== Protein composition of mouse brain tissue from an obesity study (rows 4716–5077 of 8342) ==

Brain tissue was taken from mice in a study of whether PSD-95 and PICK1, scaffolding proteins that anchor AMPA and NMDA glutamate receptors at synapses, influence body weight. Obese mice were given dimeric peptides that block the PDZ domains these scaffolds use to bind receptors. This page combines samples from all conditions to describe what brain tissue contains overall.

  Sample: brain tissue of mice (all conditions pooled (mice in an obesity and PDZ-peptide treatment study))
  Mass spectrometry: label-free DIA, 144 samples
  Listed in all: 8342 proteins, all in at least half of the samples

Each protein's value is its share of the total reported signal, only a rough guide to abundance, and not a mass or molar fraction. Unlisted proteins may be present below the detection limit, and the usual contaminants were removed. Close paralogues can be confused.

Bcar1 (Breast cancer anti-estrogen resistance protein 1): 8.8 ppm; H1-2 (Histone H1.2): 8.8 ppm; Fam107a (Actin-associated protein FAM107A): 8.8 ppm, detected in 143 of 144; Mgrn1 (E3 ubiquitin-protein ligase MGRN1): 8.7 ppm; Nsg2 (Neuronal vesicle trafficking-associated protein 2): 8.7 ppm, detected in 137 of 144; Bag1 (BAG family molecular chaperone regulator 1): 8.7 ppm; Mrpl33 (Large ribosomal subunit protein bL33m): 8.7 ppm; Utrn (Utrophin): 8.7 ppm; Skic3 (Superkiller complex protein 3): 8.7 ppm; Manba (Beta-mannosidase): 8.7 ppm; Abca5 (Cholesterol transporter ABCA5): 8.7 ppm; Gbf1 (Golgi-specific brefeldin A-resistance guanine nucleotide exchange factor 1): 8.7 ppm; Dennd4a (DENN domain containing 4A): 8.7 ppm.
Ano8 (Anoctamin-8): 8.7 ppm; Stk38l (Serine/threonine-protein kinase 38-like): 8.7 ppm; Lrfn4 (Leucine-rich repeat and fibronectin type-III domain-containing protein 4): 8.7 ppm; Nsg1 (Neuronal vesicle trafficking-associated protein 1): 8.7 ppm; Mrps33 (Small ribosomal subunit protein mS33): 8.7 ppm; Acad10 (Acyl-CoA dehydrogenase family member 10): 8.7 ppm; Tspan18 (Tetraspanin-18): 8.7 ppm; Anpep (Aminopeptidase N): 8.7 ppm; Edc3 (Enhancer of mRNA-decapping protein 3): 8.7 ppm; Bola3 (BolA-like protein 3): 8.7 ppm; Ogfrl1 (Opioid growth factor receptor-like protein 1): 8.7 ppm; Prph (Peripherin): 8.7 ppm; Crot (Peroxisomal carnitine O-octanoyltransferase): 8.7 ppm.
Amacr (Alpha-methylacyl-CoA racemase): 8.7 ppm; Slc6a2 (Sodium-dependent noradrenaline transporter): 8.6 ppm, detected in 143 of 144; Tmbim6 (Bax inhibitor 1): 8.6 ppm, detected in 143 of 144; Ssr3 (Translocon-associated protein subunit gamma): 8.6 ppm; Hebp2 (Heme-binding protein 2): 8.6 ppm; Smarca5 (SWI/SNF-related matrix-associated actin-dependent regulator of chromatin subfamily A member 5): 8.6 ppm; Sntb1 (Beta-1-syntrophin): 8.6 ppm; Ldb1 (LIM domain-binding protein 1): 8.6 ppm; Hipk2 (Homeodomain-interacting protein kinase 2): 8.6 ppm, detected in 143 of 144; Tmeff1 (Tomoregulin-1): 8.6 ppm, detected in 143 of 144; Sec24a (Protein transport protein Sec24A): 8.6 ppm; Prom1 (Prominin 1): 8.6 ppm; Arid1a (AT-rich interactive domain-containing protein 1A): 8.6 ppm.
Unc5c (Netrin receptor UNC5C): 8.6 ppm; Pkn1 (Serine/threonine-protein kinase N1): 8.6 ppm; Cox15 (Heme A synthase COX15): 8.6 ppm; Zfyve19 (Abscission/NoCut checkpoint regulator): 8.6 ppm; Cbarp (Voltage-dependent calcium channel beta subunit-associated regulatory protein): 8.5 ppm; Capn7 (Calpain-7): 8.5 ppm; Abhd17b (Alpha/beta hydrolase domain-containing protein 17B): 8.5 ppm, detected in 143 of 144; Srp9 (Signal recognition particle 9 kDa protein): 8.5 ppm; Cc2d1b (Coiled-coil and C2 domain-containing protein 1B): 8.5 ppm; Qpct (Glutaminyl-peptide cyclotransferase): 8.5 ppm, detected in 136 of 144; Sema4g (Semaphorin-4G): 8.5 ppm, detected in 101 of 144; Polr2l (DNA-directed RNA polymerases I, II, and III subunit RPABC5): 8.5 ppm; Dguok (Deoxyguanosine kinase, mitochondrial): 8.5 ppm.
Tubg2 (Tubulin gamma-2 chain): 8.5 ppm, detected in 142 of 144; Ubtd2 (Ubiquitin domain-containing protein 2): 8.5 ppm; Ssu72 (RNA polymerase II subunit A C-terminal domain phosphatase SSU72): 8.5 ppm; Phyhd1 (Phytanoyl-CoA dioxygenase domain-containing protein 1): 8.5 ppm; Magi3 (Membrane-associated guanylate kinase, WW and PDZ domain-containing protein 3): 8.5 ppm; Castor2 (Cytosolic arginine sensor for mTORC1 subunit 2): 8.5 ppm; Golgb1 (Golgin B1): 8.5 ppm; Tnc (Tenascin): 8.5 ppm; Chrna4 (Neuronal acetylcholine receptor subunit alpha-4): 8.5 ppm; Ptpn6 (Tyrosine-protein phosphatase non-receptor type 6): 8.5 ppm; Nhsl2 (NHS-like protein 2): 8.5 ppm; Ash2l (Set1/Ash2 histone methyltransferase complex subunit ASH2): 8.5 ppm; Tmem94 (Transmembrane protein 94): 8.5 ppm.
Fuom (Fucose mutarotase): 8.5 ppm; Clcn4 (H(+)/Cl(-) exchange transporter 4): 8.5 ppm; Psme3ip1 (PSME3-interacting protein): 8.5 ppm; Ugt8 (2-hydroxyacylsphingosine 1-beta-galactosyltransferase): 8.5 ppm; Mta3 (Metastasis-associated protein MTA3): 8.5 ppm; Cdc73 (Parafibromin): 8.5 ppm; Heph (Hephaestin): 8.5 ppm; C9orf72 (Guanine nucleotide exchange factor C9orf72 homolog): 8.5 ppm; Nop16 (Nucleolar protein 16): 8.5 ppm; Ythdf2 (YTH domain-containing family protein 2): 8.5 ppm; Pex11b (Peroxisomal membrane protein 11B): 8.5 ppm; Shoc2 (Leucine-rich repeat protein SHOC-2): 8.5 ppm; Use1 (Vesicle transport protein USE1): 8.5 ppm.
Rnf170 (E3 ubiquitin-protein ligase RNF170): 8.4 ppm; Arrb2 (Beta-arrestin-2): 8.4 ppm; Asphd2 (Aspartate beta-hydroxylase domain-containing protein 2): 8.4 ppm; Lipe (Hormone-sensitive lipase): 8.4 ppm; Arhgef10 (Rho guanine nucleotide exchange factor 10): 8.4 ppm; Lancl3 (LanC-like protein 3): 8.4 ppm; C1ql3 (Complement C1q-like protein 3): 8.4 ppm, detected in 141 of 144; Pdzd11 (PDZ domain-containing protein 11): 8.4 ppm; Nudt12 (NAD-capped RNA hydrolase NUDT12): 8.4 ppm; Bacc1 (BPTF-associated chromatin complex component 1): 8.4 ppm; Pmvk (Phosphomevalonate kinase): 8.4 ppm; Acbd3 (Golgi resident protein GCP60): 8.4 ppm; Sgpl1 (Sphingosine-1-phosphate lyase 1): 8.4 ppm.
Zfp638 (Zinc finger protein 638): 8.4 ppm; Gopc (Golgi-associated PDZ and coiled-coil motif-containing protein): 8.4 ppm; Agbl4 (Cytosolic carboxypeptidase 6): 8.4 ppm, detected in 135 of 144; Igf1r (Insulin-like growth factor 1 receptor): 8.4 ppm; Syt17 (Synaptotagmin-17): 8.4 ppm, detected in 135 of 144; Tmem69 (Transmembrane protein 69): 8.4 ppm; Pcp2 (Purkinje cell protein 2): 8.4 ppm, detected in 91 of 144; Nhsl1 (NHS like 1): 8.4 ppm; Vwa5b1 (von Willebrand factor A domain-containing protein 5B1): 8.4 ppm; Tex264 (Testis-expressed protein 264 homolog): 8.4 ppm; Polr3b (DNA-directed RNA polymerase III subunit RPC2): 8.4 ppm, detected in 132 of 144; Nup62 (Nuclear pore glycoprotein p62): 8.3 ppm; Rbck1 (RanBP-type and C3HC4-type zinc finger-containing protein 1): 8.3 ppm.
Jmy (Junction-mediating and -regulatory protein): 8.3 ppm; Gfra1 (GDNF family receptor alpha-1): 8.3 ppm, detected in 132 of 144; Rln3 (Relaxin-3): 8.3 ppm, detected in 115 of 144; Srpra (Signal recognition particle receptor subunit alpha): 8.3 ppm; Enpp4 (Bis(5'-adenosyl)-triphosphatase enpp4): 8.3 ppm; Ctbs (Di-N-acetylchitobiase): 8.3 ppm; Elac1 (Zinc phosphodiesterase ELAC protein 1): 8.3 ppm; Acp2 (Lysosomal acid phosphatase): 8.3 ppm; Grid1 (Glutamate receptor ionotropic, delta-1): 8.3 ppm; Grik3 (Glutamate receptor ionotropic, kainate 3): 8.3 ppm; Egfr (Epidermal growth factor receptor): 8.3 ppm; Fut8 (Alpha-(1,6)-fucosyltransferase): 8.3 ppm; Nav1 (Neuron navigator 1): 8.3 ppm.
P01644 (Ig kappa chain V-V region HP R16.7): 8.3 ppm; Nop10 (H/ACA ribonucleoprotein complex subunit 3): 8.3 ppm; Lrrc1 (Leucine-rich repeat-containing protein 1): 8.3 ppm; Cldn10 (Claudin-10): 8.3 ppm; Tmem143 (Transmembrane protein 143): 8.3 ppm; Rlig1 (RNA ligase 1): 8.3 ppm; Cdh8 (Cadherin-8): 8.3 ppm; Stau2 (Double-stranded RNA-binding protein Staufen homolog 2): 8.3 ppm; Gba1 (Lysosomal acid glucosylceramidase): 8.3 ppm; Prmt3 (Protein arginine N-methyltransferase 3): 8.3 ppm; Smyd2 (N-lysine methyltransferase SMYD2): 8.2 ppm, detected in 136 of 144; Spata2l (Spermatogenesis-associated protein 2-like protein): 8.2 ppm, detected in 139 of 144; Insyn2a (Inhibitory synaptic factor 2A): 8.2 ppm, detected in 130 of 144.
Grid2 (Glutamate receptor ionotropic, delta-2): 8.2 ppm; Fetub (Fetuin-B): 8.2 ppm; Nup54 (Nuclear pore complex protein Nup54): 8.2 ppm; Commd1 (COMM domain-containing protein 1): 8.2 ppm; Sdf2l1 (Stromal cell-derived factor 2-like protein 1): 8.2 ppm; Ctdp1 (RNA polymerase II subunit A C-terminal domain phosphatase): 8.2 ppm; Sars2 (Serine--tRNA ligase, mitochondrial): 8.2 ppm; Atxn1 (Ataxin-1): 8.2 ppm; Pdcl3 (Phosducin-like protein 3): 8.2 ppm; Snf8 (Vacuolar-sorting protein SNF8): 8.2 ppm; Pwp1 (Periodic tryptophan protein 1 homolog): 8.2 ppm; Gm45194 (Predicted gene 45194): 8.2 ppm, detected in 133 of 144; Pik3ca (Phosphatidylinositol 4,5-bisphosphate 3-kinase catalytic subunit alpha isoform): 8.2 ppm.
Clcc1 (Chloride channel CLIC-like protein 1): 8.2 ppm; Slc7a2 (Cationic amino acid transporter 2): 8.2 ppm; Rpp14 (Hydroxyacyl-thioester dehydratase type 2): 8.2 ppm; Tle4 (Transducin-like enhancer protein 4): 8.2 ppm; Brd4 (Bromodomain-containing protein 4): 8.2 ppm; Ddx3y (ATP-dependent RNA helicase DDX3Y): 8.2 ppm; Cutc (Copper homeostasis protein cutC homolog): 8.2 ppm; Mmgt1 (ER membrane protein complex subunit 5): 8.2 ppm; Nfyb (Nuclear transcription factor Y subunit beta): 8.2 ppm, detected in 142 of 144; Swi5 (DNA repair protein SWI5 homolog): 8.2 ppm; Mmaa (Methylmalonic aciduria type A homolog, mitochondrial): 8.2 ppm; Gramd1b (GRAM domain containing 1B): 8.2 ppm; Specc1l (Cytospin-A): 8.2 ppm.
Anapc5 (Anaphase-promoting complex subunit 5): 8.2 ppm; Wdtc1 (WD and tetratricopeptide repeats protein 1): 8.2 ppm; Rab43 (Ras-related protein Rab-43): 8.2 ppm, detected in 134 of 144; Ubash3b (Ubiquitin-associated and SH3 domain-containing protein B): 8.2 ppm; Tle5 (TLE family member 5): 8.1 ppm; Yy1 (Transcriptional repressor protein YY1): 8.1 ppm; Tkfc (Triokinase/FMN cyclase): 8.1 ppm; Mrpl10 (Large ribosomal subunit protein uL10m): 8.1 ppm; Atp2c1 (Calcium-transporting ATPase type 2C member 1): 8.1 ppm; Fam120b (Constitutive coactivator of peroxisome proliferator-activated receptor gamma): 8.1 ppm; Mast3 (non-specific serine/threonine protein kinase): 8.1 ppm; Rbbp5 (Retinoblastoma-binding protein 5): 8.1 ppm; Mbd2 (Methyl-CpG-binding domain protein 2): 8.1 ppm.
Hax1 (HCLS1-associated protein X-1): 8.1 ppm; Dstyk (Dual serine/threonine and tyrosine protein kinase): 8.1 ppm; Rsl1d1 (Ribosomal L1 domain-containing protein 1): 8.1 ppm; Micall2 (MICAL-like protein 2): 8.1 ppm, detected in 143 of 144; Eif2b1 (Translation initiation factor eIF2B subunit alpha): 8.1 ppm; Seh1l (Nucleoporin SEH1): 8.1 ppm; Armh3 (Armadillo-like helical domain-containing protein 3): 8.1 ppm; Robo1 (Roundabout homolog 1): 8.1 ppm; Gpkow (G-patch domain and KOW motifs-containing protein): 8.1 ppm; Rfk (Riboflavin kinase): 8.1 ppm; Tfcp2 (Alpha-globin transcription factor CP2): 8.1 ppm; Mrpl16 (Large ribosomal subunit protein uL16m): 8.1 ppm; Rapgef1 (CRK SH3-binding GNRP): 8.1 ppm.
Champ1 (Chromosome alignment-maintaining phosphoprotein 1): 8.1 ppm; Mboat2 (Membrane-bound glycerophospholipid O-acyltransferase 2): 8 ppm; Ube3b (Ubiquitin-protein ligase E3B): 8 ppm; Magee2 (MAGE family member E2): 8 ppm, detected in 133 of 144; Magee1 (Melanoma-associated antigen E1): 8 ppm; Szrd1 (SUZ RNA-binding domain-containing): 8 ppm; Ankrd28 (Serine/threonine-protein phosphatase 6 regulatory ankyrin repeat subunit A): 8 ppm; Nup160 (Nuclear pore complex protein Nup160): 8 ppm; Neto2 (Neuropilin and tolloid-like protein 2): 8 ppm; Ildr2 (Immunoglobulin-like domain-containing receptor 2): 8 ppm, detected in 141 of 144; Tmem63a (Mechanosensitive cation channel TMEM63A): 8 ppm; Sap30bp (SAP30-binding protein): 8 ppm; Smarca4 (SWI/SNF-related matrix-associated actin-dependent regulator of chromatin subfamily A member 4): 8 ppm.
Homer2 (Homer protein homolog 2): 8 ppm; Fam217b (Family with sequence similarity 217, member B): 8 ppm, detected in 141 of 144; Ryr1 (Ryanodine receptor 1): 8 ppm, detected in 136 of 144; Rabepk (Rab9 effector protein with kelch motifs): 8 ppm; Podxl (Podocalyxin): 7.9 ppm; Itpr2 (Inositol 1,4,5-trisphosphate-gated calcium channel ITPR2): 7.9 ppm; Nme7 (Nucleoside diphosphate kinase homolog 7): 7.9 ppm; Mrps10 (Small ribosomal subunit protein uS10m): 7.9 ppm; Nrp2 (Neuropilin-2): 7.9 ppm, detected in 141 of 144; Mrpl18 (Large ribosomal subunit protein uL18m): 7.9 ppm; Mtrex (Exosome RNA helicase MTR4): 7.9 ppm; Irs2 (Insulin receptor substrate 2): 7.9 ppm; Acss3 (Acyl-CoA synthetase short-chain family member 3, mitochondrial): 7.9 ppm.
Rasa2 (Ras GTPase-activating protein 2): 7.9 ppm; Creld2 (Protein disulfide isomerase Creld2): 7.9 ppm; Kit (Mast/stem cell growth factor receptor Kit): 7.9 ppm; Gabra4 (Gamma-aminobutyric acid receptor subunit alpha-4): 7.9 ppm, detected in 141 of 144; Ift25 (Intraflagellar transport protein 25 homolog): 7.9 ppm; Nup88 (Nuclear pore complex protein Nup88): 7.9 ppm; Grid2ip (Delphilin): 7.9 ppm, detected in 134 of 144; Garnl3 (GTPase-activating Rap/Ran-GAP domain-like protein 3): 7.9 ppm; N4bp1 (NEDD4-binding protein 1): 7.9 ppm; Bcl10 (B-cell lymphoma/leukemia 10): 7.9 ppm; Meaf6 (Chromatin modification-related protein MEAF6): 7.9 ppm, detected in 142 of 144; Slc25a35 (Solute carrier family 25 member 35): 7.9 ppm, detected in 123 of 144; Nudt14 (Uridine diphosphate glucose pyrophosphatase NUDT14): 7.9 ppm.
Adar (Double-stranded RNA-specific adenosine deaminase): 7.9 ppm; Fen1 (Flap endonuclease 1): 7.9 ppm; Fip1l1 (Pre-mRNA 3'-end-processing factor FIP1): 7.8 ppm; Htatip2 (Protein HTATIP2): 7.8 ppm, detected in 143 of 144; Snx9 (Sorting nexin-9): 7.8 ppm; Elfn1 (Protein ELFN1): 7.8 ppm, detected in 124 of 144; Pank2 (Pantothenate kinase 2, mitochondrial): 7.8 ppm; Hopx (Homeodomain-only protein): 7.8 ppm, detected in 136 of 144; Adcy8 (Adenylate cyclase type 8): 7.8 ppm; Ttc4 (Tetratricopeptide repeat protein 4): 7.8 ppm; Ralyl (RNA-binding Raly-like protein): 7.8 ppm; Npdc1 (Neural proliferation differentiation and control protein 1): 7.8 ppm; Kcnj16 (Inward rectifier potassium channel 16): 7.8 ppm, detected in 139 of 144.
Pkd1l3 (Polycystin-1-like protein 3): 7.8 ppm, detected in 117 of 144; Tdrd7 (Tudor domain-containing protein 7): 7.8 ppm; Gjb1 (Gap junction beta-1 protein): 7.8 ppm, detected in 143 of 144; Umad1 (UMAP1-MVP12 associated (UMA) domain containing 1): 7.8 ppm; Plxdc2 (Plexin domain-containing protein 2): 7.8 ppm; Adcyap1r1 (Adenylate cyclase activating polypeptide 1 receptor 1): 7.8 ppm; Bad (Bcl2-associated agonist of cell death): 7.8 ppm; Trmu (Mitochondrial tRNA-specific 2-thiouridylase 1): 7.8 ppm; Usp31 (ubiquitinyl hydrolase 1): 7.8 ppm; Ago1 (Protein argonaute-1): 7.8 ppm; Klhl22 (Kelch-like protein 22): 7.8 ppm; Agpat5 (1-acyl-sn-glycerol-3-phosphate acyltransferase epsilon): 7.8 ppm; Zc3h7b (Zinc finger CCCH type containing 7B): 7.7 ppm.
Bltp3a (Bridge-like lipid transfer protein family member 3A): 7.7 ppm; S1pr5 (Sphingosine 1-phosphate receptor 5): 7.7 ppm, detected in 141 of 144; 2410002F23Rik (RIKEN cDNA 2410002F23 gene): 7.7 ppm; Smarca1 (SWI/SNF-related matrix-associated actin-dependent regulator of chromatin subfamily A member 1): 7.7 ppm; Prorsd1 (Prolyl-tRNA synthetase associated domain-containing protein 1): 7.7 ppm; Ulk3 (Serine/threonine-protein kinase ULK3): 7.7 ppm; Dcaf11 (DDB1- and CUL4-associated factor 11): 7.7 ppm; Vamp4 (Vesicle-associated membrane protein 4): 7.7 ppm; Cachd1 (VWFA and cache domain-containing protein 1): 7.7 ppm; Rmnd5a (E3 ubiquitin-protein ligase RMND5A): 7.7 ppm; Fam219a (2310028H24Rik protein): 7.7 ppm; Lpar1 (Lysophosphatidic acid receptor 1): 7.7 ppm; Flnc (Filamin-C): 7.7 ppm.
Mrpl40 (Large ribosomal subunit protein mL40): 7.7 ppm; Impa2 (Inositol monophosphatase 2): 7.7 ppm; Tmcc3 (Transmembrane and coiled-coil domain protein 3): 7.7 ppm; Derpc (Decreased expression in renal and prostate cancer protein): 7.7 ppm, detected in 143 of 144; Map9 (Microtubule-associated protein 9): 7.7 ppm; Ccdc85a (Coiled-coil domain-containing protein 85A): 7.7 ppm; Tango2 (Transport and Golgi organization 2 homolog): 7.7 ppm; Cdkl5 (Cyclin-dependent kinase-like 5): 7.7 ppm; Alg9 (Alpha-1,2-mannosyltransferase ALG9): 7.7 ppm; Glcci1 (Glucocorticoid induced transcript 1): 7.7 ppm; Slc25a44 (Solute carrier family 25 member 44): 7.7 ppm; Rpgr (X-linked retinitis pigmentosa GTPase regulator): 7.7 ppm; Tmem192 (Transmembrane protein 192): 7.7 ppm.
Gfod2 (Glucose-fructose oxidoreductase domain-containing protein 2): 7.7 ppm; Mtm1 (Myotubularin): 7.7 ppm; Sf3b4 (Splicing factor 3B subunit 4): 7.7 ppm; Ahsa2 (Activator of 90 kDa heat shock protein ATPase homolog 2): 7.7 ppm; Elmod2 (ELMO domain-containing protein 2): 7.6 ppm; Morf4l2 (Mortality factor 4-like protein 2): 7.6 ppm; Ric8b (Chaperone Ric-8B): 7.6 ppm; Limk1 (LIM domain kinase 1): 7.6 ppm; Znf428 (Zinc finger protein 428): 7.6 ppm; Ppm1l (Protein phosphatase 1L): 7.6 ppm; Jph1 (Junctophilin-1): 7.6 ppm, detected in 134 of 144; P2ry1 (P2Y purinoceptor 1): 7.6 ppm, detected in 140 of 144; Tspan15 (Tetraspanin-15): 7.6 ppm.
Ipo11 (Importin-11): 7.6 ppm; Gigyf2 (GRB10-interacting GYF protein 2): 7.6 ppm; Cnot7 (CCR4-NOT transcription complex subunit 7): 7.6 ppm; Wwp1 (NEDD4-like E3 ubiquitin-protein ligase WWP1): 7.6 ppm; Asah2 (Neutral ceramidase): 7.6 ppm; Dusp23 (Dual specificity protein phosphatase 23): 7.6 ppm; Parp14 (Protein mono-ADP-ribosyltransferase PARP14): 7.6 ppm, detected in 109 of 144; Alk (ALK tyrosine kinase receptor): 7.6 ppm, detected in 139 of 144; Mrpl55 (Large ribosomal subunit protein mL55): 7.6 ppm; Yipf4 (Protein YIPF4): 7.6 ppm; Eloa (Elongin-A): 7.6 ppm; Vkorc1l1 (Vitamin K epoxide reductase complex subunit 1-like protein 1): 7.6 ppm; Nup43 (Nucleoporin Nup43): 7.6 ppm.
Sdf4 (45 kDa calcium-binding protein): 7.6 ppm; Limd1 (LIM domain-containing protein 1): 7.6 ppm; Akr1b8 (Aldose reductase-related protein 2): 7.6 ppm, detected in 124 of 144; Pelo (Protein pelota homolog): 7.6 ppm; Psme4 (Proteasome activator complex subunit 4): 7.6 ppm; Phf14 (PHD finger protein 14): 7.6 ppm; Tdrd9 (ATP-dependent RNA helicase TDRD9): 7.5 ppm, detected in 121 of 144; Smpdl3b (Acid sphingomyelinase-like phosphodiesterase 3b): 7.5 ppm; Ptpn1 (Tyrosine-protein phosphatase non-receptor type 1): 7.5 ppm; Nipal4 (Magnesium transporter NIPA4): 7.5 ppm, detected in 141 of 144; Zw10 (Centromere/kinetochore protein zw10 homolog): 7.5 ppm; Kazn (Kazrin): 7.5 ppm; Rwdd2a (RWD domain-containing protein 2A): 7.5 ppm.
Cdc34 (Ubiquitin-conjugating enzyme E2 R1): 7.5 ppm; Steap3 (Metalloreductase STEAP3): 7.5 ppm; Cpsf1 (Cleavage and polyadenylation specificity factor subunit 1): 7.5 ppm; Selenow (Selenoprotein W): 7.5 ppm; Cth (Cystathionine gamma-lyase): 7.5 ppm; Mthfd2l (Bifunctional methylenetetrahydrofolate dehydrogenase/cyclohydrolase 2, mitochondrial): 7.5 ppm; Myo10 (Unconventional myosin-X): 7.5 ppm, detected in 143 of 144; Lims1 (LIM and senescent cell antigen-like-containing domain protein): 7.5 ppm; Sorcs3 (VPS10 domain-containing receptor SorCS3): 7.5 ppm; Ankib1 (Ankyrin repeat and IBR domain-containing protein 1): 7.5 ppm; Lrfn3 (Leucine-rich repeat and fibronectin type-III domain-containing protein 3): 7.5 ppm; Ccdc85c (Coiled-coil domain-containing protein 85C): 7.5 ppm; Gm5478 (Predicted pseudogene 5478): 7.5 ppm, detected in 131 of 144.
Cemip2 (Cell surface hyaluronidase): 7.5 ppm; Arhgef1 (Rho guanine nucleotide exchange factor 1): 7.5 ppm; Cdk11b (Cyclin-dependent kinase 11B): 7.4 ppm; Polr2d (DNA-directed RNA polymerase II subunit RPB4): 7.4 ppm; Arhgef17 (Rho guanine nucleotide exchange factor 17): 7.4 ppm; Fbxo21 (F-box only protein 21): 7.4 ppm; Tmem245 (Transmembrane protein 245): 7.4 ppm; Palld (Palladin): 7.4 ppm; Usp25 (Ubiquitin carboxyl-terminal hydrolase 25): 7.4 ppm; Cog5 (Conserved oligomeric Golgi complex subunit 5): 7.4 ppm; Mical1 ([F-actin]-monooxygenase MICAL1): 7.4 ppm; Cers1 (Ceramide synthase 1): 7.4 ppm; Tgoln1 (Trans-Golgi network integral membrane protein 1): 7.4 ppm.
Speg (Striated muscle-specific serine/threonine-protein kinase): 7.4 ppm; Trmt10c (tRNA methyltransferase 10 homolog C): 7.4 ppm; Cavin2 (Caveolae-associated protein 2): 7.4 ppm; Pde1c (Dual specificity calcium/calmodulin-dependent 3',5'-cyclic nucleotide phosphodiesterase 1C): 7.4 ppm; Ptk7 (Inactive tyrosine-protein kinase 7): 7.4 ppm; Des (Desmin): 7.4 ppm; Stag1 (Cohesin subunit SA-1): 7.4 ppm; Ids (Iduronate 2-sulfatase): 7.4 ppm; Ankrd26 (Ankyrin repeat domain-containing protein 26): 7.4 ppm, detected in 143 of 144; Dhrs13 (Dehydrogenase/reductase SDR family member 13): 7.4 ppm; Mrpl47 (Large ribosomal subunit protein uL29m): 7.4 ppm; Larp6 (La-related protein 6): 7.4 ppm; Spata2 (Spermatogenesis-associated protein 2): 7.4 ppm.
Adcy2 (Adenylate cyclase type 2): 7.4 ppm; Lzts3 (Leucine zipper putative tumor suppressor 3): 7.4 ppm; Ighv1-18 (Immunoglobulin heavy variable V1-18): 7.3 ppm, detected in 129 of 144; Cfb (Complement factor B): 7.3 ppm; Lrrc8d (Volume-regulated anion channel subunit LRRC8D): 7.3 ppm; Rdh11 (Retinol dehydrogenase 11): 7.3 ppm; Prkab1 (5'-AMP-activated protein kinase subunit beta-1): 7.3 ppm; Lrrtm1 (Leucine-rich repeat transmembrane neuronal protein 1): 7.3 ppm, detected in 138 of 144; Ints1 (Integrator complex subunit 1): 7.3 ppm; Rnf220 (E3 ubiquitin-protein ligase Rnf220): 7.3 ppm; Q9D7E4 (UPF0449 protein C19orf25 homolog): 7.3 ppm.